## Flavobacterium johnsoniae corA Magnesium transport protein CorA [A5FE26]

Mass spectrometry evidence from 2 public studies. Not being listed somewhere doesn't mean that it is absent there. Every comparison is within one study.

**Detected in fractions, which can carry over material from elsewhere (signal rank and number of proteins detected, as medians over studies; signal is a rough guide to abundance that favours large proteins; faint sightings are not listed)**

  cultured cells, membranes — rank 270 of 1800 (1 study)
  cultured cells, outer membrane — rank 420 of 1800 (1 study)
  cultured cells, soluble fraction — rank 590 of 2400 (1 study)